**pyrH – Uridylate kinase in Pseudomonas putida**

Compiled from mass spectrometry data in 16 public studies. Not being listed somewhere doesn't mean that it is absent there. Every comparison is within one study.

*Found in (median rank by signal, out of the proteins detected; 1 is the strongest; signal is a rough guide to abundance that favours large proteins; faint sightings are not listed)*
cultured cells — #530 of 2000 (16 studies, middle half 450 to 630)

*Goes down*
Pseudomonas putida KT2440 engineered strain 2595; 48 h vs 8 h in deepwell plates: 1.5× (n=3)
Pseudomonas putida KT2440 CRISPRi strains engineered for isoprenol production; CRISPRi PP_0813+PP_0814+PP_0815 vs control strain: 1.7× (n=3)
Pseudomonas putida KT2440 CRISPRi strains engineered for isoprenol production; CRISPRi PP_0814+PP_0815+PP_1506 vs control strain: 2.9× (n=3)
Pseudomonas putida KT2440 cells in early exponential growth; 30 mM NaF vs no NaF in PP_3125 deletion: 1.6× (n=3)
Pseudomonas putida KT2440 cells in early exponential growth; 0.2 mM NaF vs no NaF in crcB deletion: 1.8× (n=3)